## Hepatocellular carcinoma versus adjacent non-tumorous liver: proteomes of human tissue cell pellets [1-302 of 907]

Tumor and adjacent non-tumorous liver were resected from patients with hepatocellular carcinoma and dissociated enzymatically. Immune cells were removed by Ficoll gradient centrifugation, and the remaining pellets of hepatocytes, tumor and stromal cells were compared by label-free mass spectrometry.

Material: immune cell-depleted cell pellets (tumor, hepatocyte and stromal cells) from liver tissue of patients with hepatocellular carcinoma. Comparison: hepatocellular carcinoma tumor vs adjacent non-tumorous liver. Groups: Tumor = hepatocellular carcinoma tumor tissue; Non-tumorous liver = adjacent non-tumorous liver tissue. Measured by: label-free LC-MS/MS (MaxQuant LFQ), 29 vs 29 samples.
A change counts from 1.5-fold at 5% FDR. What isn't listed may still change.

Of 5492 proteins compared, 438 were higher and 469 lower in “Tumor” than in “Non-tumorous liver”.

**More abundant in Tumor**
• ALDH3A1 – Aldehyde dehydrogenase, dimeric NADP-preferring: 25×, 23/24 agree, q=2e-05
• UBD – Ubiquitin D: 23×, 14/15 agree, q=4e-05
• SQSTM1 – Sequestosome-1: 23×, 26/29 agree, q=2e-06
• PYCR2 – Pyrroline-5-carboxylate reductase 2: 18×, 16/18 agree, q=6e-06
• VCAN – Versican core protein: 13×, 15/18 agree, q=0.002
• GOLM1 – Golgi membrane protein 1: 12×, 19/19 agree, q=2e-05
• AKR1B10 – Aldo-keto reductase family 1 member B10: 10×, 22/29 agree, q=0.0006
• ITGA6 – Integrin alpha-6: 8.6×, 26/28 agree, q=3e-06
• NES – Nestin: 7.1×, 23/27 agree, q=0.0001
• CYP2S1 – Cytochrome P450 2S1: 6.2×, 4/5 agree, q=0.03
• PBXIP1 – Pre-B-cell leukemia transcription factor-interacting protein 1: 5.8×, 29/29 agree, q=7e-09
• MYOF – Myoferlin: 5.3×, 23/29 agree, q=0.0002
• GNPAT – Dihydroxyacetone phosphate acyltransferase: 5.3×, 26/28 agree, q=2e-07
• SERBP1 – SERPINE1 mRNA-binding protein 1: 5.2×, 20/25 agree, q=0.004
• PIGR – Polymeric immunoglobulin receptor: 5.2×, 18/21 agree, q=0.01
• TFRC – Transferrin receptor protein 1: 5.2×, 26/29 agree, q=4e-05
• FKBP10 – Peptidyl-prolyl cis-trans isomerase FKBP10: 5×, 12/13 agree, q=0.006
• ACOT8 – Acyl-coenzyme A thioesterase 8: 4.8×, 24/26 agree, q=5e-05
• GPC3 – Glypican-3: 4.7×, 7/7 agree, q=0.02
• ACSL4 – Long-chain-fatty-acid--CoA ligase 4: 4.7×, 22/29 agree, q=0.0006
• VNN2 – Pantetheine hydrolase VNN2: 4.7×, 14/19 agree, q=0.008
• ATP1B3 – Sodium/potassium-transporting ATPase subunit beta-3: 4.5×, 21/24 agree, q=3e-05
• ABCD1 – ATP-binding cassette sub-family D member 1: 4.4×, 23/24 agree, q=3e-05
• VWA1 – von Willebrand factor A domain-containing protein 1: 4.4×, 12/17 agree, q=0.006
• HMGN2 – Non-histone chromosomal protein HMG-17: 4.3×, 15/18 agree, q=0.04
• MCM3 – DNA replication licensing factor MCM3: 4.2×, 21/25 agree, q=0.0006
• P3H1 – Prolyl 3-hydroxylase 1: 4.1×, 27/28 agree, q=4e-08
• GBP2 – Guanylate-binding protein 2: 4×, 21/21 agree, q=2e-05
• OLFM4 – Olfactomedin-4: 4×, 9/12 agree, q=0.04
• ENTPD1 – Ectonucleoside triphosphate diphosphohydrolase 1: 3.9×, 17/22 agree, q=0.0009
• MRPL40 – Large ribosomal subunit protein mL40: 3.9×, 12/14 agree, q=0.005
• COL15A1 – Collagen alpha-1(XV) chain: 3.9×, 11/14 agree, q=0.009
• ICAM1 – Intercellular adhesion molecule 1: 3.9×, 24/28 agree, q=0.0002
• NTPCR – Cancer-related nucleoside-triphosphatase: 3.8×, 22/27 agree, q=0.0001
• DNAJC19 – Mitochondrial import inner membrane translocase subunit TIM14: 3.8×, 17/20 agree, q=0.001
• KEAP1 – Kelch-like ECH-associated protein 1: 3.8×, 14/18 agree, q=0.02
• GBA1 – Lysosomal acid glucosylceramidase: 3.8×, 26/29 agree, q=4e-07
• PLOD2 – Procollagen-lysine,2-oxoglutarate 5-dioxygenase 2: 3.7×, 14/18 agree, q=0.005
• NUDT19 – Acyl-coenzyme A diphosphatase NUDT19: 3.6×, 26/28 agree, q=6e-06
• CAPG – Macrophage-capping protein: 3.6×, 22/29 agree, q=0.001
• BPNT2 – Golgi-resident adenosine 3',5'-bisphosphate 3'-phosphatase: 3.6×, 24/28 agree, q=3e-05
• ATP2A3 – Sarcoplasmic/endoplasmic reticulum calcium ATPase 3: 3.6×, 16/20 agree, q=0.01
• AARS2 – Alanine--tRNA ligase, mitochondrial: 3.5×, 24/28 agree, q=4e-05
• H1-5 – Histone H1.5: 3.5×, 20/25 agree, q=0.001
• ZYX – Zyxin: 3.5×, 22/29 agree, q=0.001
• TOMM40L – Mitochondrial import receptor subunit TOM40B: 3.5×, 17/20 agree, q=5e-05
• GALNT1 – Polypeptide N-acetylgalactosaminyltransferase 1: 3.4×, 15/18 agree, q=0.001
• SLC25A17 – Peroxisomal membrane protein PMP34: 3.4×, 14/19 agree, q=0.002
• MICU1 – Calcium uptake protein 1, mitochondrial: 3.4×, 10/13 agree, q=0.009
• YBX1 – Y-box-binding protein 1: 3.4×, 20/28 agree, q=0.004
• EOGT – EGF domain-specific O-linked N-acetylglucosamine transferase: 3.4×, 20/24 agree, q=0.0007
• MRPS30 – Large ribosomal subunit protein mL65: 3.4×, 22/27 agree, q=6e-05
• GTPBP10 – GTP-binding protein 10: 3.4×, 23/27 agree, q=0.0002
• PARP4 – Protein mono-ADP-ribosyltransferase PARP4: 3.3×, 17/22 agree, q=0.007
• ALYREF – THO complex subunit 4: 3.3×, 20/27 agree, q=0.005
• NBR1 – Next to BRCA1 gene 1 protein: 3.3×, 14/16 agree, q=0.003
• DHX30 – ATP-dependent RNA helicase DHX30: 3.3×, 22/26 agree, q=5e-05
• THY1 – Thy-1 membrane glycoprotein: 3.2×, 22/27 agree, q=0.008
• SULT1C2 – Sulfotransferase 1C2: 3.2×, 14/17 agree, q=0.02
• SLC43A2 – Large neutral amino acids transporter small subunit 4: 3.2×, 6/7 agree, q=0.02
• SWAP70 – Switch-associated protein 70: 3.2×, 19/26 agree, q=0.003
• FEN1 – Flap endonuclease 1: 3.1×, 18/22 agree, q=0.003
• POLRMT – DNA-directed RNA polymerase, mitochondrial: 3.1×, 23/25 agree, q=0.0003
• FUS – RNA-binding protein FUS: 3.1×, 18/22 agree, q=0.003
• B3GAT3 – Galactosylgalactosylxylosylprotein 3-beta-glucuronosyltransferase 3: 3.1×, 12/14 agree, q=0.003
• MRPS33 – Small ribosomal subunit protein mS33: 3×, 13/15 agree, q=0.007
• ITGA2 – Integrin alpha-2: 3×, 15/19 agree, q=0.003
• PLOD3 – Multifunctional procollagen lysine hydroxylase and glycosyltransferase LH3: 3×, 25/29 agree, q=0.001
• UBAP2L – Ubiquitin-associated protein 2-like: 3×, 23/28 agree, q=0.0002
• MRPL37 – Large ribosomal subunit protein mL37: 3×, 22/28 agree, q=0.0003
• PODXL – Podocalyxin: 3×, 18/23 agree, q=0.004
• GLS – Glutaminase kidney isoform, mitochondrial: 3×, 22/28 agree, q=0.02
• H0YC42 – Tumor protein D52: 3×, 22/28 agree, q=0.0008
• GEMIN4 – Gem-associated protein 4: 3×, 7/9 agree, q=0.03
• MRPS9 – Small ribosomal subunit protein uS9m: 3×, 26/29 agree, q=0.0001
• MRPL2 – Large ribosomal subunit protein uL2m: 3×, 21/24 agree, q=0.003
• TMEM160 – Transmembrane protein 160: 2.9×, 21/21 agree, q=5e-05
• TAP1 – Antigen peptide transporter 1: 2.9×, 24/28 agree, q=0.0002
• GTPBP4 – GTP-binding protein 4: 2.9×, 22/27 agree, q=0.0004
• LEMD2 – LEM domain-containing protein 2: 2.9×, 22/28 agree, q=0.0002
• BAZ1B – Tyrosine-protein kinase BAZ1B: 2.9×, 23/29 agree, q=0.001
• NCSTN – Nicastrin: 2.9×, 27/29 agree, q=5e-06
• PLOD1 – Procollagen-lysine,2-oxoglutarate 5-dioxygenase 1: 2.9×, 24/29 agree, q=0.0001
• DDX21 – Nucleolar RNA helicase 2: 2.9×, 25/29 agree, q=5e-05
• SCAMP3 – Secretory carrier-associated membrane protein 3: 2.9×, 12/13 agree, q=0.003
• DDX39A – ATP-dependent RNA helicase DDX39A: 2.8×, 20/22 agree, q=4e-05
• HMGB2 – High mobility group protein B2: 2.8×, 21/26 agree, q=0.004
• EXOG – Nuclease EXOG, mitochondrial: 2.8×, 7/7 agree, q=0.03
• GNL3 – Guanine nucleotide-binding protein-like 3: 2.8×, 19/23 agree, q=0.0004
• P4HA1 – Prolyl 4-hydroxylase subunit alpha-1: 2.8×, 20/27 agree, q=0.01
• TPD52L2 – Tumor protein D54: 2.8×, 20/27 agree, q=0.003
• PECAM1 – Platelet endothelial cell adhesion molecule: 2.8×, 21/28 agree, q=0.001
• MRPS7 – Small ribosomal subunit protein uS7m: 2.8×, 25/28 agree, q=0.0002
• DUT – Deoxyuridine 5'-triphosphate nucleotidohydrolase, mitochondrial: 2.8×, 22/28 agree, q=0.002
• MRPL24 – Large ribosomal subunit protein uL24m: 2.8×, 25/27 agree, q=0.0001
• GGH – Gamma-glutamyl hydrolase: 2.8×, 23/29 agree, q=0.0002
• ADCK5 – Uncharacterized aarF domain-containing protein kinase 5: 2.8×, 15/21 agree, q=0.03
• MRPL4 – Large ribosomal subunit protein uL4m: 2.8×, 22/26 agree, q=0.002
• CPD – Carboxypeptidase D: 2.8×, 20/26 agree, q=0.0009
• CALU – Calumenin: 2.8×, 22/29 agree, q=0.0006
• NSA2 – Ribosome biogenesis protein NSA2 homolog: 2.8×, 7/7 agree, q=0.04
• SDCBP – Syntenin-1: 2.8×, 23/28 agree, q=0.0006
• SLC38A10 – Solute carrier family 38 member 10: 2.8×, 14/20 agree, q=0.02
• EPDR1 – Mammalian ependymin-related protein 1: 2.7×, 22/25 agree, q=0.0001
• MCU – Calcium uniporter protein, mitochondrial: 2.7×, 25/29 agree, q=0.0004
• ICAM3 – Intercellular adhesion molecule 3: 2.7×, 12/15 agree, q=0.01
• RRP12 – RRP12-like protein: 2.7×, 24/28 agree, q=0.0004
• WDR12 – Ribosome biogenesis protein WDR12: 2.7×, 21/24 agree, q=0.0005
• MRPL15 – Large ribosomal subunit protein uL15m: 2.7×, 24/28 agree, q=0.0002
• TAPBP – Tapasin: 2.6×, 26/29 agree, q=4e-06
• ATP6V0A1 – V-type proton ATPase 116 kDa subunit a 1: 2.6×, 25/28 agree, q=2e-05
• TMEM38B – Trimeric intracellular cation channel type B: 2.6×, 8/9 agree, q=0.03
• FKBP11 – Peptidyl-prolyl cis-trans isomerase FKBP11: 2.6×, 24/28 agree, q=0.0001
• GOLM2 – Protein GOLM2: 2.6×, 15/17 agree, q=0.0007
• MRPS12 – Small ribosomal subunit protein uS12m: 2.6×, 19/22 agree, q=0.002
• BCAP31 – B-cell receptor-associated protein 31: 2.6×, 25/29 agree, q=2e-05
• FAM83H – Protein FAM83H: 2.6×, 17/23 agree, q=0.008
• MRPS24 – Small ribosomal subunit protein uS3m: 2.6×, 19/22 agree, q=0.0009
• TMEM135 – Transmembrane protein 135: 2.6×, 23/27 agree, q=0.0005
• MRPS25 – Small ribosomal subunit protein mS25: 2.6×, 26/29 agree, q=0.0006
• CDC37 – Hsp90 co-chaperone Cdc37: 2.6×, 21/28 agree, q=0.003
• MRPL27 – Large ribosomal subunit protein bL27m: 2.5×, 19/24 agree, q=0.01
• GPR107 – Protein GPR107: 2.5×, 15/17 agree, q=0.0009
• CHUK – Inhibitor of nuclear factor kappa-B kinase subunit alpha: 2.5×, 18/23 agree, q=0.02
• CEACAM8 – Cell adhesion molecule CEACAM8: 2.5×, 17/22 agree, q=0.04
• YBEY – Endoribonuclease YbeY: 2.5×, 8/9 agree, q=0.02
• DAP3 – Small ribosomal subunit protein mS29: 2.5×, 26/29 agree, q=0.0001
• CTCF – Transcriptional repressor CTCF: 2.5×, 22/25 agree, q=0.0002
• SLC12A7 – Solute carrier family 12 member 7: 2.5×, 16/22 agree, q=0.01
• MRPS6 – Small ribosomal subunit protein bS6m: 2.5×, 21/26 agree, q=0.003
• DNAJB2 – DnaJ homolog subfamily B member 2: 2.5×, 11/13 agree, q=0.01
• CHMP4B – Charged multivesicular body protein 4b: 2.5×, 24/29 agree, q=0.0004
• CCDC51 – Mitochondrial potassium channel: 2.5×, 23/29 agree, q=0.01
• LRRC8A – Volume-regulated anion channel subunit LRRC8A: 2.5×, 11/11 agree, q=0.009
• WLS – Protein wntless homolog: 2.5×, 10/10 agree, q=0.01
• MAP4 – Microtubule-associated protein 4: 2.4×, 22/29 agree, q=0.02
• DPY30 – Protein dpy-30 homolog: 2.4×, 19/25 agree, q=0.002
• PCM1 – Pericentriolar material 1 protein: 2.4×, 20/26 agree, q=0.003
• SLC35B2 – Adenosine 3'-phospho 5'-phosphosulfate transporter 1: 2.4×, 19/23 agree, q=0.002
• LSP1 – Lymphocyte-specific protein 1: 2.4×, 16/22 agree, q=0.05
• TOMM6 – Mitochondrial import receptor subunit TOM6 homolog: 2.4×, 19/22 agree, q=0.0009
• MCM4 – DNA replication licensing factor MCM4: 2.4×, 15/19 agree, q=0.005
• CNBP – CCHC-type zinc finger nucleic acid binding protein: 2.4×, 17/24 agree, q=0.02
• GPD2 – Glycerol-3-phosphate dehydrogenase, mitochondrial: 2.4×, 24/29 agree, q=6e-05
• RAD50 – DNA repair protein RAD50: 2.4×, 23/29 agree, q=0.0002
• MRPL47 – Large ribosomal subunit protein uL29m: 2.4×, 23/28 agree, q=0.02
• NOC4L – Nucleolar complex protein 4 homolog: 2.4×, 16/19 agree, q=0.005
• BAG2 – BAG family molecular chaperone regulator 2: 2.4×, 19/23 agree, q=0.004
• MAGED2 – Melanoma-associated antigen D2: 2.4×, 13/15 agree, q=0.01
• TAP2 – Antigen peptide transporter 2: 2.4×, 23/29 agree, q=0.0009
• SRXN1 – Sulfiredoxin-1: 2.4×, 16/21 agree, q=0.02

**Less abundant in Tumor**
• UROC1 – Urocanate hydratase: 57×, 27/29 agree, q=3e-09
• GNMT – Glycine N-methyltransferase: 28×, 25/28 agree, q=8e-06
• ENO3 – Beta-enolase: 24×, 25/27 agree, q=2e-07
• XDH – Xanthine dehydrogenase/oxidase: 22×, 26/28 agree, q=2e-08
• CYP1A2 – Cytochrome P450 1A2: 20×, 25/29 agree, q=2e-05
• HSD17B13 – 17-beta-hydroxysteroid dehydrogenase 13: 19×, 28/29 agree, q=2e-07
• GBA3 – Cytosolic beta-glucosidase: 17×, 20/22 agree, q=1e-05
• GLS2 – Glutaminase liver isoform, mitochondrial: 15×, 26/26 agree, q=3e-07
• PCK1 – Phosphoenolpyruvate carboxykinase, cytosolic [GTP]: 12×, 24/29 agree, q=2e-05
• FTCD – Formimidoyltransferase-cyclodeaminase: 11×, 28/29 agree, q=2e-07
• AMDHD1 – Probable imidazolonepropionase: 11×, 25/29 agree, q=4e-06
• CYP2B6 – Cytochrome P450 2B6: 11×, 26/29 agree, q=2e-06
• BBOX1 – Gamma-butyrobetaine dioxygenase: 11×, 22/23 agree, q=2e-06
• CLEC4G – C-type lectin domain family 4 member G: 11×, 16/17 agree, q=4e-05
• ALDH8A1 – 2-aminomuconic semialdehyde dehydrogenase: 10×, 25/29 agree, q=2e-05
• TTC36 – Tetratricopeptide repeat protein 36: 10×, 18/18 agree, q=6e-06
• GYS2 – Glycogen [starch] synthase, liver: 10×, 26/29 agree, q=7e-06
• FGGY – FGGY carbohydrate kinase domain-containing protein: 10×, 23/25 agree, q=4e-06
• CYP4A11 – Cytochrome P450 4A11: 9.6×, 27/29 agree, q=4e-06
• TNXB – Tenascin XB: 9.3×, 24/29 agree, q=0.0004
• GSTA3 – Glutathione S-transferase: 9.2×, 11/11 agree, q=0.001
• CYP4V2 – Cytochrome P450 4V2: 9.1×, 24/26 agree, q=6e-06
• PHYHD1 – Phytanoyl-CoA dioxygenase domain-containing protein 1: 8.9×, 21/23 agree, q=1e-06
• GPT – Alanine aminotransferase 1: 8.8×, 27/29 agree, q=9e-07
• HAL – Histidine ammonia-lyase: 8.7×, 23/27 agree, q=9e-06
• KRT7 – Keratin, type II cytoskeletal 7: 8.4×, 22/28 agree, q=0.003
• STAB2 – Stabilin-2: 8.3×, 21/26 agree, q=4e-05
• SPTBN2 – Spectrin beta chain, non-erythrocytic 2: 7.6×, 23/29 agree, q=5e-06
• ACACB – Acetyl-CoA carboxylase 2: 7.4×, 25/29 agree, q=9e-06
• HAAO – 3-hydroxyanthranilate 3,4-dioxygenase: 7.3×, 27/29 agree, q=3e-06
• UPB1 – Beta-ureidopropionase: 7.3×, 26/29 agree, q=5e-07
• PALM3 – Paralemmin-3: 7.3×, 20/22 agree, q=9e-06
• ACSM3 – Acyl-coenzyme A synthetase ACSM3, mitochondrial: 7.2×, 28/28 agree, q=2e-07
• HPD – 4-hydroxyphenylpyruvate dioxygenase: 7×, 25/29 agree, q=1e-05
• AGL – Glycogen debranching enzyme: 6.7×, 27/29 agree, q=6e-08
• GDA – Guanine deaminase: 6.7×, 25/28 agree, q=6e-06
• AADAT – Kynurenine/alpha-aminoadipate aminotransferase, mitochondrial: 6.7×, 22/25 agree, q=4e-06
• INHBE – Inhibin beta E chain: 6.7×, 26/28 agree, q=5e-06
• CBS – Cystathionine beta-synthase: 6.5×, 27/28 agree, q=3e-06
• GCK – Hexokinase-4: 6.5×, 12/16 agree, q=0.002
• PHGDH – D-3-phosphoglycerate dehydrogenase: 6.5×, 28/29 agree, q=9e-07
• TKFC – Triokinase/FMN cyclase: 6.3×, 27/29 agree, q=4e-07
• ADSS1 – Adenylosuccinate synthetase isozyme 1: 6.3×, 16/19 agree, q=0.001
• BCO2 – Carotenoid-cleaving dioxygenase, mitochondrial: 6.2×, 24/26 agree, q=7e-06
• PBLD – Phenazine biosynthesis-like domain-containing protein: 6.2×, 27/28 agree, q=5e-07
• COX18 – Cytochrome c oxidase assembly protein COX18, mitochondrial: 6.1×, 20/23 agree, q=0.0003
• RDH16 – Retinol dehydrogenase 16: 6×, 26/29 agree, q=5e-06
• ADH4 – All-trans-retinol dehydrogenase [NAD(+)] ADH4: 5.9×, 29/29 agree, q=6e-06
• GSTM1 – Glutathione S-transferase Mu 1: 5.8×, 22/27 agree, q=0.0009
• ASPDH – Aspartate dehydrogenase domain-containing protein: 5.7×, 26/29 agree, q=3e-06
• UGP2 – UTP--glucose-1-phosphate uridylyltransferase: 5.6×, 28/29 agree, q=2e-09
• HAO2 – 2-Hydroxyacid oxidase 2: 5.6×, 26/29 agree, q=8e-06
• ADH1C – Alcohol dehydrogenase 1C: 5.6×, 27/29 agree, q=4e-06
• PYGL – Glycogen phosphorylase, liver form: 5.5×, 26/29 agree, q=2e-07
• GSTT2B/GSTT2 – Glutathione S-transferase theta-2B: 5.4×, 17/18 agree, q=4e-05
• AFMID – Kynurenine formamidase: 5.4×, 21/25 agree, q=7e-05
• FBP1 – Fructose-1,6-bisphosphatase 1: 5.3×, 28/29 agree, q=8e-08
• MARCO – Macrophage receptor MARCO: 5.3×, 12/13 agree, q=0.001
• BHMT – Betaine--homocysteine S-methyltransferase 1: 5.3×, 27/29 agree, q=9e-07
• UAP1 – UDP-N-acetylhexosamine pyrophosphorylase: 5.3×, 23/28 agree, q=7e-05
• RGN – Regucalcin: 5.3×, 25/28 agree, q=9e-06
• PAH – Phenylalanine-4-hydroxylase: 5.2×, 25/29 agree, q=0.0006
• CYP2A6 – Cytochrome P450 2A6: 5.2×, 25/29 agree, q=6e-05
• GSTA2 – Glutathione S-transferase A2: 5.2×, 24/28 agree, q=0.0001
• GAMT – Guanidinoacetate N-methyltransferase: 5.2×, 23/28 agree, q=4e-05
• GSTZ1 – Maleylacetoacetate isomerase: 5.1×, 27/28 agree, q=9e-07
• ADH1A – Alcohol dehydrogenase 1A: 5.1×, 28/29 agree, q=9e-07
• GLDC – Glycine dehydrogenase (decarboxylating), mitochondrial: 5.1×, 27/29 agree, q=1e-06
• DPYD – Dihydropyrimidine dehydrogenase [NADP(+)]: 5×, 25/28 agree, q=9e-05
• GNPNAT1 – Glucosamine 6-phosphate N-acetyltransferase: 5×, 27/29 agree, q=0.0001
• FABP1 – Fatty acid-binding protein, liver: 4.9×, 26/29 agree, q=1e-06
• CTH – Cystathionine gamma-lyase: 4.9×, 26/29 agree, q=5e-06
• ASS1 – Argininosuccinate synthase: 4.9×, 28/29 agree, q=5e-08
• PHKG2 – Phosphorylase b kinase gamma catalytic chain, liver/testis isoform: 4.9×, 25/28 agree, q=1e-05
• PHKB – Phosphorylase b kinase regulatory subunit beta: 4.8×, 24/29 agree, q=0.0002
• ALDOB – Fructose-bisphosphate aldolase B: 4.8×, 28/29 agree, q=5e-07
• ACOT12 – Acetyl-coenzyme A thioesterase: 4.7×, 20/28 agree, q=0.003
• EMILIN1 – EMILIN-1: 4.7×, 22/29 agree, q=0.009
• PF4 – Platelet factor 4: 4.6×, 25/28 agree, q=0.0002
• KRT19 – Keratin, type I cytoskeletal 19: 4.5×, 21/28 agree, q=0.03
• SEC14L2 – SEC14-like protein 2: 4.4×, 24/29 agree, q=6e-05
• HPGD – 15-hydroxyprostaglandin dehydrogenase [NAD(+)]: 4.4×, 21/28 agree, q=0.002
• TAT – Tyrosine aminotransferase: 4.4×, 19/25 agree, q=0.001
• EVI5 – Ecotropic viral integration site 5 protein homolog: 4.4×, 7/9 agree, q=0.03
• BDH2 – Dehydrogenase/reductase SDR family member 6: 4.3×, 27/29 agree, q=1e-06
• HBE1 – Hemoglobin subunit epsilon: 4.3×, 20/27 agree, q=0.01
• FCGR2B – Low affinity immunoglobulin gamma Fc region receptor II-b: 4.3×, 15/16 agree, q=0.001
• C11orf54 – Ester hydrolase C11orf54: 4.3×, 26/29 agree, q=2e-06
• AKR7A3 – Aldo-keto reductase family 7 member A3: 4.2×, 25/29 agree, q=2e-06
• HDAC6 – Protein deacetylase HDAC6: 4.2×, 25/29 agree, q=1e-05
• THNSL2 – Threonine synthase-like 2: 4.2×, 4/5 agree, q=0.03
• RBP1 – Retinol-binding protein 1: 4.2×, 26/28 agree, q=1e-05
• PHKA2 – Phosphorylase b kinase regulatory subunit alpha, liver isoform: 4.2×, 23/29 agree, q=0.0002
• CRYL1 – Lambda-crystallin homolog: 4.1×, 26/29 agree, q=5e-06
• ACSS2 – Acetyl-coenzyme A synthetase, cytoplasmic: 4×, 23/28 agree, q=0.0005
• CYP2C8 – Cytochrome P450 2C8: 4×, 26/29 agree, q=4e-06
• COL6A6 – Collagen alpha-6(VI) chain: 3.9×, 15/21 agree, q=0.04
• KMO – Kynurenine 3-monooxygenase: 3.9×, 21/29 agree, q=0.001
• SULT1A1 – Sulfotransferase 1A1: 3.9×, 25/29 agree, q=5e-06
• ADH6 – Alcohol dehydrogenase 6: 3.9×, 27/29 agree, q=1e-05
• LUM – Lumican: 3.9×, 24/29 agree, q=0.003
• STEAP3 – Metalloreductase STEAP3: 3.8×, 22/24 agree, q=0.0002
• NDRG2 – Protein NDRG2: 3.8×, 28/28 agree, q=1e-06
• GLYATL1 – Glycine N-acyltransferase-like protein 1: 3.8×, 25/28 agree, q=9e-06
• PFKFB1 – 6-phosphofructo-2-kinase/fructose-2,6-bisphosphatase 1: 3.7×, 24/27 agree, q=9e-05
• GLYAT – Glycine N-acyltransferase: 3.7×, 28/29 agree, q=6e-07
• ARG1 – Arginase-1: 3.7×, 27/29 agree, q=1e-05
• KHK – Ketohexokinase: 3.7×, 27/29 agree, q=1e-05
• PGM1 – Phosphoglucomutase-1: 3.7×, 27/29 agree, q=9e-07
• AGXT2 – Alanine--glyoxylate aminotransferase 2, mitochondrial: 3.6×, 25/29 agree, q=5e-05
• FCN3 – Ficolin-3: 3.6×, 18/21 agree, q=0.0001
• EXOC3L4 – Exocyst complex component 3-like protein 4: 3.6×, 23/25 agree, q=0.0001
• OLFML1 – Olfactomedin-like protein 1: 3.6×, 18/23 agree, q=0.009
• CYP4F2 – Cytochrome P450 4F2: 3.5×, 22/26 agree, q=0.0009
• ACO1 – Cytoplasmic aconitate hydratase: 3.5×, 27/29 agree, q=5e-06
• TTC38 – Tetratricopeptide repeat protein 38: 3.5×, 24/28 agree, q=2e-05
• CYP2C9 – Cytochrome P450 2C9: 3.5×, 26/29 agree, q=2e-05
• RBP5 – Retinol-binding protein 5: 3.5×, 26/29 agree, q=2e-05
• CYP3A4 – Cytochrome P450 3A4: 3.5×, 23/29 agree, q=0.004
• PEMT – Phosphatidylethanolamine N-methyltransferase: 3.4×, 13/15 agree, q=0.003
• SAT2 – Thialysine N-epsilon-acetyltransferase: 3.4×, 18/20 agree, q=0.0006
• EPHX2 – Bifunctional epoxide hydrolase 2: 3.4×, 24/29 agree, q=3e-05
• GPD1 – Glycerol-3-phosphate dehydrogenase [NAD(+)], cytoplasmic: 3.4×, 27/29 agree, q=4e-05
• NT5DC1 – 5'-nucleotidase domain-containing protein 1: 3.4×, 22/25 agree, q=0.0002
• ASL – Argininosuccinate lyase: 3.3×, 26/29 agree, q=2e-06
• DCN – Decorin: 3.3×, 21/27 agree, q=0.02
• ADI1 – Acireductone dioxygenase: 3.3×, 24/27 agree, q=0.0009
• SLC27A5 – Long-chain fatty acid transport protein 5: 3.3×, 25/29 agree, q=7e-05
• SULT1A2 – Sulfotransferase 1A2: 3.2×, 11/14 agree, q=0.005
• FMO3 – Flavin-containing monooxygenase 3: 3.2×, 23/29 agree, q=0.001
• SHPK – Sedoheptulokinase: 3.2×, 22/25 agree, q=3e-05
• PGM3 – Phosphoacetylglucosamine mutase: 3.2×, 21/28 agree, q=0.002
• CYP4F12 – Cytochrome P450 4F12: 3.2×, 19/26 agree, q=0.003
• CMBL – Carboxymethylenebutenolidase homolog: 3.2×, 26/29 agree, q=4e-05
• ENOSF1 – Mitochondrial enolase superfamily member 1: 3.2×, 24/28 agree, q=0.0002
• CFL2 – Cofilin-2: 3.1×, 27/29 agree, q=1e-05
• ACY1 – Aminoacylase-1: 3.1×, 26/29 agree, q=4e-05
• AKAP12 – A-kinase anchor protein 12: 3.1×, 9/12 agree, q=0.05
• SHMT1 – Serine hydroxymethyltransferase, cytosolic: 3.1×, 26/29 agree, q=2e-06
• DMGDH – Dimethylglycine dehydrogenase, mitochondrial: 3.1×, 24/29 agree, q=0.0001
• SRD5A1 – 3-oxo-5-alpha-steroid 4-dehydrogenase 1: 3.1×, 7/8 agree, q=0.04
• ADH1B – All-trans-retinol dehydrogenase [NAD(+)] ADH1B: 3×, 28/29 agree, q=4e-06
• SULT1B1 – Sulfotransferase 1B1: 3×, 16/21 agree, q=0.001
• ADK – Adenosine kinase: 3×, 25/29 agree, q=3e-05
• EHMT2 – Histone-lysine N-methyltransferase EHMT2: 3×, 9/10 agree, q=0.01
• DHRS1 – Dehydrogenase/reductase SDR family member 1: 3×, 24/29 agree, q=0.0003
• GPHN – Gephyrin: 3×, 22/24 agree, q=0.0004
• PSAT1 – Phosphoserine aminotransferase: 3×, 25/28 agree, q=0.0001
• MPDZ – Multiple PDZ domain protein: 3×, 19/21 agree, q=0.0001
• GNE – Bifunctional UDP-N-acetylglucosamine 2-epimerase/N-acetylmannosamine kinase: 3×, 22/28 agree, q=0.006
• NQO2 – Ribosyldihydronicotinamide dehydrogenase [quinone]: 3×, 24/29 agree, q=0.0001

Established liver-cancer proteins such as glypican-3, GOLM1, AKR1B10 and the proline-synthesis enzyme PYCR2 are higher in tumors. Mature hepatocyte functions fall: histidine catabolism (UROC1, HAL, FTCD, AMDHD1), gluconeogenesis (PCK1), glycogen synthesis (GYS2) and several cytochrome P450s (CYP1A2, CYP2B6, CYP4A11). Lower levels of the sinusoidal endothelial markers STAB2 and CLEC4G and the bile-duct keratins KRT7 and KRT19 point to changes in non-parenchymal cell content, and the tissue labelled non-tumorous was not checked histologically for small tumor foci.